## Proteins in bead-enriched urinary extracellular vesicles from men with benign prostatic hyperplasia [1-298 of 2687]

Extracellular vesicles were captured from 10 mL of urine from men with benign prostatic hyperplasia, using an automated bead-based pipeline that extracts vesicle protein and RNA together. The proteins were digested and measured by label-free data-independent acquisition mass spectrometry. Benign prostatic hyperplasia is a non-cancerous enlargement of the prostate, and these men served as the comparison group in a search for urinary markers of prostate cancer.

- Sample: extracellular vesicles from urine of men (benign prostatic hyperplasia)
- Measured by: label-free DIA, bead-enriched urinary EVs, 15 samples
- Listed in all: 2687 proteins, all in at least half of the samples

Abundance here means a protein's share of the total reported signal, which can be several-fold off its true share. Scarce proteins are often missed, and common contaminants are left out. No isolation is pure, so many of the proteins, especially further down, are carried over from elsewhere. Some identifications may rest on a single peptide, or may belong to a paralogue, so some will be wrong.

| rank | gene name | accession | protein name | share (%) | usual location |
| --- | --- | --- | --- | --- | --- |
| 1 | IGHG3 | P01860 | Immunoglobulin heavy constant gamma 3 | 5.6 | secreted and cell membrane |
| 2 | IGHG1 | P01857 | Immunoglobulin heavy constant gamma 1 | 4.1 | secreted and cell membrane |
| 3 | IGHA1 | P01876 | Immunoglobulin heavy constant alpha 1 | 3.4 | secreted and cell membrane |
| 4 | KNG1 | P01042 | Kininogen-1 | 3.3 | secreted and extracellular space |
| 5 | IGKC | P01834 | Immunoglobulin kappa constant | 3.3 | secreted and cell membrane |
| 6 | ALB | P02768 | Albumin | 3.2 | secreted |
| 7 | APOD | P05090 | Apolipoprotein D | 3 | secreted |
| 8 | IGHG2 | P01859 | Immunoglobulin heavy constant gamma 2 | 2.8 | secreted and cell membrane |
| 9 | AMBP | P02760 | Protein AMBP | 2.7 | secreted and endoplasmic reticulum |
| 10 | PTGDS | P41222 | Prostaglandin-H2 D-isomerase | 2.7 | rough endoplasmic reticulum and nucleus |
| 11 | IGLL5 | B9A064 | Immunoglobulin lambda-like polypeptide 5 | 2 | secreted |
| 12 | SERPINA1 | P01009 | Alpha-1-antitrypsin | 2 | secreted and endoplasmic reticulum |
| 13 | LRG1 | P02750 | Leucine-rich alpha-2-glycoprotein | 2 | secreted |
| 14 | IGLC3 | P0DOY3 | Immunoglobulin lambda constant 3 | 1.8 | secreted and cell membrane |
| 15 | MASP2 | O00187 | Mannan-binding lectin serine protease 2 | 1.7 | secreted |
| 16 | ITIH4 | Q14624 | Inter-alpha-trypsin inhibitor heavy chain H4 | 1.5 | secreted |
| 17 | TF | P02787 | Serotransferrin | 1.5 | secreted |
| 18 | DEFB1 | P60022 | Beta-defensin 1 | 1.4 | secreted and membrane |
| 19 | ACP3 | P15309 | Prostatic acid phosphatase | 1.2 | secreted and cell membrane |
| 20 | IGHA2 | P01877 | Immunoglobulin heavy constant alpha 2 | 1.1 | secreted and cell membrane |
| 21 | VASN | Q6EMK4 | Vasorin | 1 | membrane and secreted |
| 22 | SPP1 | P10451 | Osteopontin | 0.97 | secreted |
| 23 | UMOD | P07911 | Uromodulin | 0.92 | apical cell membrane and basolateral cell membrane |
| 24 | A1BG | P04217 | Alpha-1B-glycoprotein | 0.88 | secreted |
| 25 | AHSG | P02765 | Alpha-2-HS-glycoprotein | 0.85 | secreted |
| 26 | HPX | P02790 | Hemopexin | 0.77 | secreted |
| 27 | HP | P00738 | Haptoglobin | 0.77 | secreted |
| 28 | CD14 | P08571 | Monocyte differentiation antigen CD14 | 0.75 | cell membrane and secreted |
| 29 | PIGR | P01833 | Polymeric immunoglobulin receptor | 0.7 | cell membrane and secreted |
| 30 | SERPING1 | P05155 | Plasma protease C1 inhibitor | 0.69 | secreted |
| 31 | CP | P00450 | Ceruloplasmin | 0.68 | secreted |
| 32 | JCHAIN | P01591 | Immunoglobulin J chain | 0.67 | secreted |
| 33 | APOA1 | P02647 | Apolipoprotein A-I | 0.67 | secreted |
| 34 | AZGP1 | P25311 | Zinc-alpha-2-glycoprotein | 0.67 | secreted |
| 35 | CLU | P10909 | Clusterin | 0.65 | secreted and cytoplasm |
| 36 | IGKV3D-7 | A0A0C4DH55 | Immunoglobulin kappa variable 3D-7 | 0.61 | secreted and cell membrane |
| 37 | KLK3 | P07288 | Prostate-specific antigen | 0.6 | secreted |
| 38 | EGF | P01133 | Pro-epidermal growth factor | 0.59 | membrane |
| 39 | RNASE1 | P07998 | Ribonuclease pancreatic | 0.54 | secreted |
| 40 | CST3 | P01034 | Cystatin-C | 0.53 | secreted |
| 41 | GSN | P06396 | Gelsolin | 0.48 | cytoplasm and cytoskeleton |
| 42 | SERPINA3 | P01011 | Alpha-1-antichymotrypsin | 0.46 | secreted |
| 43 | LMAN2 | Q12907 | Vesicular integral-membrane protein VIP36 | 0.46 | endoplasmic reticulum and Golgi |
| 44 | SERPINA5 | P05154 | Plasma serine protease inhibitor | 0.43 | secreted and extracellular space |
| 45 | ACTG1 | P63261 | Actin, cytoplasmic 2 | 0.4 | cytoplasm and cytoskeleton |
| 46 | IGFBP7 | Q16270 | Insulin-like growth factor-binding protein 7 | 0.38 | secreted |
| 47 | B2M | P61769 | Beta-2-microglobulin | 0.37 | secreted and cell surface |
| 48 | ANPEP | P15144 | Aminopeptidase N | 0.36 | cell membrane |
| 49 | S100A9 | P06702 | Protein S100-A9 | 0.35 | secreted and cytoplasm |
| 50 | FOLR1 | P15328 | Folate receptor alpha | 0.35 | cell membrane and apical cell membrane |
| 51 | COL6A1 | P12109 | Collagen alpha-1(VI) chain | 0.33 | secreted and extracellular space |
| 52 | HSPG2 | P98160 | Basement membrane-specific heparan sulfate proteoglycan core protein | 0.31 | secreted and extracellular space |
| 53 | FGA | P02671 | Fibrinogen alpha chain | 0.3 | secreted |
| 54 | CLEC3B | P05452 | Tetranectin | 0.3 | secreted |
| 55 | IGKV3-20 | P01619 | Immunoglobulin kappa variable 3-20 | 0.29 | secreted and cell membrane |
| 56 | IGHG4 | P01861 | Immunoglobulin heavy constant gamma 4 | 0.28 | secreted and cell membrane |
| 57 | ASAH1 | Q13510 | Acid ceramidase | 0.27 | lysosome and secreted |
| 58 | HBA1 | P69905 | Hemoglobin subunit alpha | 0.26 |  |
| 59 | IGKV3-11 | P04433 | Immunoglobulin kappa variable 3-11 | 0.26 | secreted and cell membrane |
| 60 | RNASE2 | P10153 | Non-secretory ribonuclease | 0.25 | lysosome and cytoplasmic granule |
| 61 | APOA4 | P06727 | Apolipoprotein A-IV | 0.25 | secreted |
| 62 | HBG1 | P69891 | Hemoglobin subunit gamma-1 | 0.23 |  |
| 63 | PGLYRP1 | O75594 | Peptidoglycan recognition protein 1 | 0.23 | secreted and cytoplasmic granule |
| 64 | IGKV4-1 | P06312 | Immunoglobulin kappa variable 4-1 | 0.22 | secreted and cell membrane |
| 65 | S100A8 | P05109 | Protein S100-A8 | 0.22 | secreted and cytoplasm |
| 66 | HBB | P68871 | Hemoglobin subunit beta | 0.22 |  |
| 67 | LGALS3BP | Q08380 | Galectin-3-binding protein | 0.21 | secreted and extracellular space |
| 68 | ALDOB | P05062 | Fructose-bisphosphate aldolase B | 0.21 | cytoplasm and cytosol |
| 69 | SECTM1 | Q8WVN6 | Secreted and transmembrane protein 1 | 0.2 | cell membrane and secreted |
| 70 | APOA2 | P02652 | Apolipoprotein A-II | 0.2 | secreted |
| 71 | IGHV3OR16-9 | A0A0B4J2B5 | Immunoglobulin heavy variable 3/OR16-9 (non-functional) | 0.19 |  |
| 72 | UBB/UBC | P0CG47 | Polyubiquitin-B | 0.19 | cytoplasm and nucleus |
| 73 | CTSB | P07858 | Cathepsin B | 0.19 | lysosome and melanosome |
| 74 | NUTF2 | P61970 | Nuclear transport factor 2 | 0.19 | cytoplasm and cytosol |
| 75 | IGHM | P01871 | Immunoglobulin heavy constant mu | 0.18 | secreted and cell membrane |
| 76 | IGKV2-40/IGKV2D-40 | A0A087WW87 | Immunoglobulin kappa variable 2-40 | 0.18 | secreted and cell membrane |
| 77 | A2M | P01023 | Alpha-2-macroglobulin | 0.18 | secreted |
| 78 | C1RL | Q9NZP8 | Complement C1r subcomponent-like protein | 0.17 | secreted |
| 79 | ACTBL2 | Q562R1 | Beta-actin-like protein 2 | 0.17 | cytoplasm and cytoskeleton |
| 80 | SERPINA7 | P05543 | Thyroxine-binding globulin | 0.15 | secreted |
| 81 | HAMP | P81172 | Hepcidin | 0.15 | secreted |
| 82 | PSAP | P07602 | Prosaposin | 0.15 | lysosome and secreted |
| 83 | C3 | P01024 | Complement C3 | 0.15 | secreted and cell surface |
| 84 | SERPINC1 | P01008 | Antithrombin-III | 0.15 | secreted and extracellular space |
| 85 | VTN | P04004 | Vitronectin | 0.15 | secreted and extracellular space |
| 86 | APOH | P02749 | Beta-2-glycoprotein 1 | 0.15 | secreted |
| 87 | ORM1 | P02763 | Alpha-1-acid glycoprotein 1 | 0.15 | secreted |
| 88 | GAA | P10253 | Lysosomal alpha-glucosidase | 0.14 | lysosome |
| 89 | IGHV1-2 | P23083 | Immunoglobulin heavy variable 1-2 | 0.14 | secreted and cell membrane |
| 90 | GM2A | P17900 | Ganglioside GM2 activator | 0.13 | lysosome |
| 91 | CFI | P05156 | Complement factor I | 0.13 | secreted and extracellular space |
| 92 | IGKV2D-29 | A0A075B6S2 | Immunoglobulin kappa variable 2D-29 | 0.13 | secreted and cell membrane |
| 93 | GAPDH | P04406 | Glyceraldehyde-3-phosphate dehydrogenase | 0.13 | cytoplasm and cytosol |
| 94 | IGLC6 | P0CF74 | Immunoglobulin lambda constant 6 | 0.13 | secreted and cell membrane |
| 95 | CTSD | P07339 | Cathepsin D | 0.13 | lysosome and melanosome |
| 96 | MUC1 | P15941 | Mucin-1 | 0.13 | apical cell membrane and secreted |
| 97 | EFEMP1 | Q12805 | EGF-containing fibulin-like extracellular matrix protein 1 | 0.13 | secreted and extracellular space |
| 98 | LUM | P51884 | Lumican | 0.12 | secreted and extracellular space |
| 99 | ISLR | O14498 | Immunoglobulin superfamily containing leucine-rich repeat protein | 0.12 | secreted |
| 100 | CTSL | P07711 | Procathepsin L | 0.12 | lysosome and apical cell membrane |
| 101 | CD59 | P13987 | CD59 glycoprotein | 0.12 | cell membrane and secreted |
| 102 | NAPSA | O96009 | Napsin-A | 0.12 | secreted |
| 103 | PGLYRP2 | Q96PD5 | N-acetylmuramoyl-L-alanine amidase | 0.11 | secreted and membrane |
| 104 | PSCA | O43653 | Prostate stem cell antigen | 0.11 | cell membrane |
| 105 | FGB | P02675 | Fibrinogen beta chain | 0.11 | secreted |
| 106 | IGLV1-47 | P01700 | Immunoglobulin lambda variable 1-47 | 0.11 | secreted and cell membrane |
| 107 | PODXL | O00592 | Podocalyxin | 0.1 | apical cell membrane and cell projection |
| 108 | LDHB | P07195 | L-lactate dehydrogenase B chain | 0.1 | cytoplasm and mitochondrion |
| 109 | DDAH2 | O95865 | Putative hydrolase DDAH2 | 0.1 | cytoplasm and mitochondrion |
| 110 | LTF | P02788 | Lactotransferrin | 0.1 | secreted and cytoplasmic granule |
| 111 | PGLS | O95336 | 6-phosphogluconolactonase | 0.1 | cytoplasm |
| 112 | PROZ | P22891 | Vitamin K-dependent protein Z | 0.099 | secreted |
| 113 | TPP1 | O14773 | Tripeptidyl-peptidase 1 | 0.097 | lysosome and melanosome |
| 114 | LDHA | P00338 | L-lactate dehydrogenase A chain | 0.097 | cytoplasm |
| 115 | CUBN | O60494 | Cubilin | 0.096 | apical cell membrane and cell membrane |
| 116 | CEL | P19835 | Bile salt-activated lipase | 0.096 | secreted |
| 117 | IGKV3D-20 | A0A0C4DH25 | Immunoglobulin kappa variable 3D-20 | 0.096 | secreted and cell membrane |
| 118 | FGG | P02679 | Fibrinogen gamma chain | 0.093 | secreted |
| 119 | ENPEP | Q07075 | Glutamyl aminopeptidase | 0.093 | cell membrane |
| 120 | PLG | P00747 | Plasminogen | 0.093 | secreted |
| 121 | ENO1 | P06733 | Alpha-enolase | 0.092 | cytoplasm and cell membrane |
| 122 | CFB | P00751 | Complement factor B | 0.088 | secreted and cell surface |
| 123 | CPVL | Q9H3G5 | Probable serine carboxypeptidase CPVL | 0.087 |  |
| 124 | FN1 | P02751 | Fibronectin | 0.086 | secreted and extracellular space |
| 125 | TTR | P02766 | Transthyretin | 0.085 | secreted and cytoplasm |
| 126 | SEMG2 | Q02383 | Semenogelin-2 | 0.085 | secreted |
| 127 | SERPINA6 | P08185 | Corticosteroid-binding globulin | 0.085 | secreted |
| 128 | IGKV2-30 | P06310 | Immunoglobulin kappa variable 2-30 | 0.084 | secreted and cell membrane |
| 129 | GGH | Q92820 | Gamma-glutamyl hydrolase | 0.083 | secreted and extracellular space |
| 130 | FSTL1 | Q12841 | Follistatin-related protein 1 | 0.082 | secreted |
| 131 | AGT | P01019 | Angiotensinogen | 0.082 | secreted |
| 132 | AMY2A | P04746 | Pancreatic alpha-amylase | 0.08 | secreted and extracellular space |
| 133 | MMRN2 | Q9H8L6 | Multimerin-2 | 0.079 | secreted and extracellular space |
| 134 | CTSA | P10619 | Lysosomal protective protein | 0.078 | lysosome |
| 135 | CD9 | P21926 | CD9 antigen | 0.078 | cell membrane and membrane |
| 136 | MCAM | P43121 | Cell surface glycoprotein MUC18 | 0.078 | membrane |
| 137 | SOD3 | P08294 | Extracellular superoxide dismutase [Cu-Zn] | 0.078 | secreted and extracellular space |
| 138 | IGHV3-7 | P01780 | Immunoglobulin heavy variable 3-7 | 0.078 | secreted and cell membrane |
| 139 | AMY1B/AMY1C/AMY1A | P0DTE7 | Alpha-amylase 1B | 0.077 | secreted |
| 140 | PLAU | P00749 | Urokinase-type plasminogen activator | 0.074 | secreted |
| 141 | C4A | P0C0L4 | Complement C4-A | 0.072 | secreted and synapse |
| 142 | NEU1 | Q99519 | Sialidase-1 | 0.072 | lysosome and cell membrane |
| 143 | ROBO4 | Q8WZ75 | Roundabout homolog 4 | 0.07 |  |
| 144 | S100A6 | P06703 | Protein S100-A6 | 0.069 | nucleus and cytoplasm |
| 145 | LRP2 | P98164 | Low-density lipoprotein receptor-related protein 2 | 0.069 | apical cell membrane and endosome lumen |
| 146 | C9 | P02748 | Complement component C9 | 0.068 | secreted and target cell membrane |
| 147 | REG1A | P05451 | Lithostathine-1-alpha | 0.067 | secreted |
| 148 | BTD | P43251 | Biotinidase | 0.067 | secreted and extracellular space |
| 149 | IGHV3-30-3 | P0DP02 | Immunoglobulin heavy variable 3-30-3 | 0.066 | secreted and cell membrane |
| 150 | FCGR3A | P08637 | Low affinity immunoglobulin gamma Fc region receptor III-A | 0.066 | cell membrane and secreted |
| 151 | ACP2 | P11117 | Lysosomal acid phosphatase | 0.066 | lysosome |
| 152 | PGK1 | P00558 | Phosphoglycerate kinase 1 | 0.065 | cytoplasm and cytosol |
| 153 | FBLN1 | P23142 | Fibulin-1 | 0.064 | secreted and extracellular space |
| 154 | RETN | Q9HD89 | Resistin | 0.064 | secreted |
| 155 | PEBP1 | P30086 | Phosphatidylethanolamine-binding protein 1 | 0.063 | cytoplasm |
| 156 | CSPG4 | Q6UVK1 | Chondroitin sulfate proteoglycan 4 | 0.063 | cell membrane and apical cell membrane |
| 157 | ACTA2 | P62736 | Actin, aortic smooth muscle | 0.063 | cytoplasm and cytoskeleton |
| 158 | DNASE1 | P24855 | Deoxyribonuclease-1 | 0.063 | secreted and zymogen granule |
| 159 | IGLV2-11 | P01706 | Immunoglobulin lambda variable 2-11 | 0.062 | secreted and cell membrane |
| 160 | PHPT1 | Q9NRX4 | 14 kDa phosphohistidine phosphatase | 0.062 | cytoplasm |
| 161 | IGLL1 | P15814 | Immunoglobulin lambda-like polypeptide 1 | 0.062 | endoplasmic reticulum and secreted |
| 162 | IGHV3-74 | A0A0B4J1X5 | Immunoglobulin heavy variable 3-74 | 0.061 | secreted and cell membrane |
| 163 | CPN2 | P22792 | Carboxypeptidase N subunit 2 | 0.061 | secreted |
| 164 | MXRA8 | Q9BRK3 | Matrix remodeling-associated protein 8 | 0.061 | cell membrane and cell junction |
| 165 | DPP7 | Q9UHL4 | Dipeptidyl peptidase 2 | 0.06 | lysosome and cytoplasmic vesicle |
| 166 | OLFM4 | Q6UX06 | Olfactomedin-4 | 0.06 | secreted and extracellular space |
| 167 | PGA3 | P0DJD8 | Pepsin A-3 | 0.06 | secreted |
| 168 | CTSH | P09668 | Pro-cathepsin H | 0.059 | lysosome |
| 169 | DPP4 | P27487 | Dipeptidyl peptidase 4 | 0.059 | secreted and cell membrane |
| 170 | IGHV3-73 | A0A0B4J1V6 | Immunoglobulin heavy variable 3-73 | 0.059 | secreted and cell membrane |
| 171 | PRCP | P42785 | Lysosomal Pro-X carboxypeptidase | 0.058 | lysosome |
| 172 | NAGA | P17050 | Alpha-N-acetylgalactosaminidase | 0.058 | lysosome |
| 173 | RBP4 | P02753 | Retinol-binding protein 4 | 0.057 | secreted |
| 174 | IGKV1D-33/IGKV1-33 | P01593 | Immunoglobulin kappa variable 1D-33 | 0.057 | secreted and cell membrane |
| 175 | VMO1 | Q7Z5L0 | Vitelline membrane outer layer protein 1 homolog | 0.056 | secreted |
| 176 | IGKV2-28/IGKV2D-28 | A0A075B6P5 | Immunoglobulin kappa variable 2-28 | 0.056 | secreted and cell membrane |
| 177 | GLB1 | P16278 | Beta-galactosidase | 0.056 | lysosome and cytoplasm |
| 178 | CA2 | P00918 | Carbonic anhydrase 2 | 0.056 | cytoplasm and cell membrane |
| 179 | SIAE | Q9HAT2 | Sialate O-acetylesterase | 0.056 | lysosome and cytoplasm |
| 180 | PROCR | Q9UNN8 | Endothelial protein C receptor | 0.055 | membrane |
| 181 | ITIH2 | P19823 | Inter-alpha-trypsin inhibitor heavy chain H2 | 0.053 | secreted |
| 182 | GPRC5B | Q9NZH0 | G-protein coupled receptor family C group 5 member B | 0.051 | cell membrane and cytoplasmic vesicle membrane |
| 183 | RILPL2 | Q969X0 | RILP-like protein 2 | 0.051 | cytoplasm and cytosol |
| 184 | ORM2 | P19652 | Alpha-1-acid glycoprotein 2 | 0.051 | secreted |
| 185 | GC | P02774 | Vitamin D-binding protein | 0.05 | secreted |
| 186 | ANTXR1 | Q9H6X2 | Anthrax toxin receptor 1 | 0.05 | cell membrane and cell projection |
| 187 | ABHD14B | Q96IU4 | Putative protein-lysine deacylase ABHD14B | 0.05 | cytoplasm and nucleus |
| 188 | PLD3 | Q8IV08 | 5'-3' exonuclease PLD3 | 0.05 | endoplasmic reticulum and lysosome |
| 189 | CA1 | P00915 | Carbonic anhydrase 1 | 0.05 | cytoplasm |
| 190 | MIF | P14174 | Macrophage migration inhibitory factor | 0.049 | secreted and cytoplasm |
| 191 | GGT1 | P19440 | Glutathione hydrolase 1 proenzyme | 0.049 | cell membrane |
| 192 | APOE | P02649 | Apolipoprotein E | 0.049 | secreted and extracellular space |
| 193 | IGLV8-61 | A0A075B6I0 | Immunoglobulin lambda variable 8-61 | 0.049 | secreted and cell membrane |
| 194 | SNCA | P37840 | Alpha-synuclein | 0.049 | cytoplasm and membrane |
| 195 | IGLV7-43 | P04211 | Immunoglobulin lambda variable 7-43 | 0.049 | secreted and cell membrane |
| 196 | QPCT | Q16769 | Glutaminyl-peptide cyclotransferase | 0.049 | secreted |
| 197 | IGLV2-8 | P01709 | Immunoglobulin lambda variable 2-8 | 0.048 | secreted and cell membrane |
| 198 | S100P | P25815 | Protein S100-P | 0.048 | nucleus and cytoplasm |
| 199 | LMAN1 | P49257 | Protein ERGIC-53 | 0.048 | endoplasmic reticulum and Golgi |
| 200 | SERPINF2 | P08697 | Alpha-2-antiplasmin | 0.048 | secreted |
| 201 | PTPRG | P23470 | Receptor-type tyrosine-protein phosphatase gamma | 0.048 | membrane |
| 202 | TPI1 | P60174 | Triosephosphate isomerase | 0.047 | cytoplasm |
| 203 | GPX3 | P22352 | Glutathione peroxidase 3 | 0.047 | secreted |
| 204 | SLURP2 | P0DP57 | Secreted Ly-6/uPAR domain-containing protein 2 | 0.046 | secreted |
| 205 | GSTA1 | P08263 | Glutathione S-transferase A1 | 0.046 | cytoplasm |
| 206 | SERPINF1 | P36955 | Pigment epithelium-derived factor | 0.046 | secreted and melanosome |
| 207 | PFN1 | P07737 | Profilin-1 | 0.046 | cytoplasm and cytoskeleton |
| 208 | MME | P08473 | Neprilysin | 0.045 | cell membrane |
| 209 | THY1 | P04216 | Thy-1 membrane glycoprotein | 0.045 | cell membrane |
| 210 | MT2A | P02795 | Metallothionein-2 | 0.044 |  |
| 211 | CFL1 | P23528 | Cofilin-1 | 0.043 | nucleus and cytoplasm |
| 212 | IGKV1-5 | P01602 | Immunoglobulin kappa variable 1-5 | 0.043 | secreted and cell membrane |
| 213 | NID1 | P14543 | Nidogen-1 | 0.043 | secreted and extracellular space |
| 214 | EPHB4 | P54760 | Ephrin type-B receptor 4 | 0.043 | cell membrane |
| 215 | LCAT | P04180 | Phosphatidylcholine-sterol acyltransferase | 0.042 | secreted |
| 216 | PEBP4 | Q96S96 | Phosphatidylethanolamine-binding protein 4 | 0.041 | secreted |
| 217 | MAN1A1 | P33908 | Mannosyl-oligosaccharide 1,2-alpha-mannosidase IA | 0.041 | Golgi |
| 218 | SDCBP | O00560 | Syntenin-1 | 0.041 | cell junction and focal adhesion |
| 219 | IST1 | P53990 | IST1 homolog | 0.041 | cytoplasmic vesicle and cytoplasm |
| 220 | S100A11 | P31949 | Protein S100-A11 | 0.04 | cytoplasm and nucleus |
| 221 | GPRC5C | Q9NQ84 | G-protein coupled receptor family C group 5 member C | 0.04 | cell membrane and cytoplasmic vesicle membrane |
| 222 | GNS | P15586 | N-acetylglucosamine-6-sulfatase | 0.04 | lysosome |
| 223 | SEMG1 | P04279 | Semenogelin-1 | 0.039 | secreted |
| 224 | IGLV2-18 | A0A075B6J9 | Immunoglobulin lambda variable 2-18 | 0.038 | secreted and cell membrane |
| 225 | TIMP1 | P01033 | Metalloproteinase inhibitor 1 | 0.038 | secreted |
| 226 | APCS | P02743 | Serum amyloid P-component | 0.038 | secreted |
| 227 | DPEP1 | P16444 | Dipeptidase 1 | 0.038 | apical cell membrane and cell projection |
| 228 | BHMT | Q93088 | Betaine--homocysteine S-methyltransferase 1 | 0.038 | cytoplasm and cytosol |
| 229 | PRDX1 | Q06830 | Peroxiredoxin-1 | 0.038 | cytoplasm and melanosome |
| 230 | GPC3 | P51654 | Glypican-3 | 0.038 | cell membrane |
| 231 | IGLV3-21 | P80748 | Immunoglobulin lambda variable 3-21 | 0.038 | secreted and cell membrane |
| 232 | ACY1 | Q03154 | Aminoacylase-1 | 0.037 | cytoplasm |
| 233 | GUSB | P08236 | Beta-glucuronidase | 0.037 | lysosome |
| 234 | NAGLU | P54802 | Alpha-N-acetylglucosaminidase | 0.037 | lysosome |
| 235 | CNTN1 | Q12860 | Contactin-1 | 0.037 | cell membrane |
| 236 | COL4A2 | P08572 | Collagen alpha-2(IV) chain | 0.037 | secreted and extracellular space |
| 237 | CFHR1 | Q03591 | Complement factor H-related protein 1 | 0.036 | secreted |
| 238 | PAPPA2 | Q9BXP8 | Pappalysin-2 | 0.036 | secreted |
| 239 | QSOX1 | O00391 | Sulfhydryl oxidase 1 | 0.036 | Golgi and secreted |
| 240 | FBP1 | P09467 | Fructose-1,6-bisphosphatase 1 | 0.035 |  |
| 241 | AQP2 | P41181 | Aquaporin-2 | 0.035 | apical cell membrane and basolateral cell membrane |
| 242 | CNDP2 | Q96KP4 | Cytosolic non-specific dipeptidase | 0.035 | cytoplasm |
| 243 | CPE | P16870 | Carboxypeptidase E | 0.035 | cytoplasmic vesicle and secretory vesicle |
| 244 | FAM3C | Q92520 | Protein FAM3C | 0.035 | secreted and cytoplasmic vesicle |
| 245 | EFNA1 | P20827 | Ephrin-A1 | 0.034 | cell membrane and secreted |
| 246 | COL15A1 | P39059 | Collagen alpha-1(XV) chain | 0.034 | secreted and extracellular space |
| 247 | GALNS | P34059 | N-acetylgalactosamine-6-sulfatase | 0.034 | lysosome |
| 248 | CADM4 | Q8NFZ8 | Cell adhesion molecule 4 | 0.033 | membrane |
| 249 | CTSC | P53634 | Dipeptidyl peptidase 1 | 0.033 | lysosome |
| 250 | A0A0J9YY99 | A0A0J9YY99 | Ig-like domain-containing protein | 0.033 |  |
| 251 | PPIA | P62937 | Peptidyl-prolyl cis-trans isomerase A | 0.032 | cytoplasm and secreted |
| 252 | HLA-A | P04439 | HLA class I histocompatibility antigen, A alpha chain | 0.032 | cell membrane and endoplasmic reticulum |
| 253 | FBLN7 | Q53RD9 | Fibulin-7 | 0.032 | secreted and extracellular space |
| 254 | PLA2G15 | Q8NCC3 | Lysosomal phospholipase A and acyltransferase | 0.032 | lysosome and secreted |
| 255 | PRG2 | P13727 | Bone marrow proteoglycan | 0.032 | secreted and cytoplasmic vesicle |
| 256 | DNASE2 | O00115 | Deoxyribonuclease-2-alpha | 0.032 | lysosome |
| 257 | HSPB1 | P04792 | Heat shock protein beta-1 | 0.032 | cytoplasm and nucleus |
| 258 | SERPINA4 | P29622 | Kallistatin | 0.032 | secreted |
| 259 | ALDOA | P04075 | Fructose-bisphosphate aldolase A | 0.032 | cytoplasm and myofibril |
| 260 | RNASET2 | O00584 | Ribonuclease T2 | 0.032 | secreted and lysosome |
| 261 | AMY2B | P19961 | Alpha-amylase 2B | 0.031 | secreted |
| 262 | SPARCL1 | Q14515 | SPARC-like protein 1 | 0.031 | secreted and extracellular space |
| 263 | KLK1 | P06870 | Kallikrein-1 | 0.031 |  |
| 264 | RTN4RL2 | Q86UN3 | Reticulon-4 receptor-like 2 | 0.031 | cell membrane and membrane raft |
| 265 | DDAH1 | O94760 | N(G),N(G)-dimethylarginine dimethylaminohydrolase 1 | 0.031 |  |
| 266 | GSTP1 | P09211 | Glutathione S-transferase P | 0.031 | cytoplasm and mitochondrion |
| 267 | TIMP2 | P16035 | Metalloproteinase inhibitor 2 | 0.03 | secreted |
| 268 | CLEC14A | Q86T13 | C-type lectin domain family 14 member A | 0.03 | membrane |
| 269 | GOLM1 | Q8NBJ4 | Golgi membrane protein 1 | 0.03 | Golgi |
| 270 | PPIAL4E/PPIAL4D/PPIAL4F/… | A0A075B759 | Peptidyl-prolyl cis-trans isomerase A-like 4E | 0.03 | cytoplasm |
| 271 | TSPAN1 | O60635 | Tetraspanin-1 | 0.03 | cell membrane and lysosome |
| 272 | IGLV4-69 | A0A075B6H9 | Immunoglobulin lambda variable 4-69 | 0.03 | secreted and cell membrane |
| 273 | CFH | P08603 | Complement factor H | 0.03 | secreted |
| 274 | ALDOC | P09972 | Fructose-bisphosphate aldolase C | 0.03 |  |
| 275 | GPC1 | P35052 | Glypican-1 | 0.029 | cell membrane and endosome |
| 276 | NUCB1 | Q02818 | Nucleobindin-1 | 0.029 | Golgi and cytoplasm |
| 277 | SLURP1 | P55000 | Secreted Ly-6/uPAR-related protein 1 | 0.029 | secreted |
| 278 | IGLV3-19 | P01714 | Immunoglobulin lambda variable 3-19 | 0.029 | secreted and cell membrane |
| 279 | B4GAT1 | O43505 | Beta-1,4-glucuronyltransferase 1 | 0.029 | Golgi |
| 280 | IGFBP2 | P18065 | Insulin-like growth factor-binding protein 2 | 0.029 | secreted |
| 281 | AXL | P30530 | Tyrosine-protein kinase receptor UFO | 0.028 | cell membrane |
| 282 | BASP1 | P80723 | Brain acid soluble protein 1 | 0.028 | cell membrane and cell projection |
| 283 | FBP2 | O00757 | Fructose-1,6-bisphosphatase isozyme 2 | 0.028 | cell junction and cytoplasm |
| 284 | CTSZ | Q9UBR2 | Cathepsin Z | 0.028 | lysosome |
| 285 | HEXB | P07686 | Beta-hexosaminidase subunit beta | 0.028 | lysosome and cytoplasmic vesicle |
| 286 | VCAM1 | P19320 | Vascular cell adhesion protein 1 | 0.027 | cell membrane and secreted |
| 287 | IGKV3D-15 | A0A087WSY6 | Immunoglobulin kappa variable 3D-15 | 0.027 | secreted and cell membrane |
| 288 | IGKV2-24 | A0A0C4DH68 | Immunoglobulin kappa variable 2-24 | 0.027 | secreted and cell membrane |
| 289 | CD63 | P08962 | CD63 antigen | 0.027 | cell membrane and lysosome |
| 290 | CDH11 | P55287 | Cadherin-11 | 0.027 | cell membrane |
| 291 | C4B | P0C0L5 | Complement C4-B | 0.027 | secreted and synapse |
| 292 | GP6 | Q9HCN6 | Platelet glycoprotein VI | 0.027 | cell membrane |
| 293 | IGLV3-9 | A0A075B6K5 | Immunoglobulin lambda variable 3-9 | 0.027 | secreted and cell membrane |
| 294 | PROM1 | O43490 | Prominin-1 | 0.027 | apical cell membrane and cell projection |
| 295 | HSPA1A/HSPA1B | P0DMV8 | Heat shock 70 kDa protein 1A | 0.026 | cytoplasm and nucleus |
| 296 | OAF | Q86UD1 | Out at first protein homolog | 0.026 |  |
| 297 | SUSD2 | Q9UGT4 | Sushi domain-containing protein 2 | 0.026 | cell membrane |
| 298 | HSP90AB1 | P08238 | Heat shock protein HSP 90-beta | 0.026 | cytoplasm and melanosome |

Values are each protein's percentage share of the total signal, not absolute amounts. Immunoglobulins, albumin, kininogen, alpha-1-microglobulin (AMBP) and other plasma-derived proteins lead the list, so the captured material carries a large load of soluble urinary protein alongside the vesicles themselves. Uromodulin points to a kidney contribution. Prostatic acid phosphatase (ACP3), prostate-specific antigen (KLK3) and zinc-alpha-2-glycoprotein point to a prostate contribution.